== TOMM22 (Mitochondrial import receptor subunit TOM22 homolog), Macaca mulatta ==

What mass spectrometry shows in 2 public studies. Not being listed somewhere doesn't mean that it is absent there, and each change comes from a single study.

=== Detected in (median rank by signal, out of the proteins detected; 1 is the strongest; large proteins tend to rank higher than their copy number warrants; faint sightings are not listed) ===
• dorsolateral prefrontal cortex: no. 720 of 1100 (1 study)
• superior temporal gyrus: no. 2200 of 6000 (1 study)
• duodenum: no. 2200 of 5900 (1 study)
• frontal pole: no. 2300 of 6000 (1 study)
• hippocampus: no. 2400 of 5800 (1 study)
• adrenal gland: no. 2700 of 7100 (1 study)
• hypothalamus: no. 2500 of 6100 (1 study)
• thyroid gland: no. 2400 of 5000 (1 study)
• lung: no. 2800 of 6200 (1 study)
• kidney: no. 2900 of 5900 (1 study)
• heart: no. 2200 of 3300 (1 study)
• pituitary gland: no. 3300 of 7200 (1 study)
• ovary: no. 2600 of 4400 (1 study)
• pancreas: no. 3000 of 5300 (1 study)
• supramarginal gyrus: no. 3300 of 6200 (1 study)
• thymus: no. 3500 of 6800 (1 study)
• uterus: no. 3100 of 4800 (1 study)
• liver: no. 3200 of 4900 (1 study)
• spleen: no. 4100 of 6400 (1 study)
• fallopian tube: no. 4100 of 6400 (1 study)
• stomach: no. 4600 of 6600 (1 study)